## Mus musculus scFv (ScFv 6H8 protein) [Q7TQM2]

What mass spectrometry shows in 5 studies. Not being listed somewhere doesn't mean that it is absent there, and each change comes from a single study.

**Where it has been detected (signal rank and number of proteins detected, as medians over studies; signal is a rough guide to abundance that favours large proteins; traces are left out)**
  efferent mesenteric lymph	rank 99 of 350 (1 study)
  synovial fluid	rank 1200 of 2000 (1 study)
  adipose tissue	rank 4200 of 6500 (1 study)
  lung	rank 6500 of 9700 (1 study)

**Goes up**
  TLR9 ligand added vs none, in wild-type B cells stimulated with anti-IgM and anti-CD40 [splenic CD23+ B cells from mice, purified and stimulated in vitro]: 1.9x (n=4)
  TLR9 ligand added vs none, in Rock1 knockout B cells stimulated with anti-IgM and anti-CD40 [splenic CD23+ B cells from mice, purified and stimulated in vitro]: 1.9x (n=4)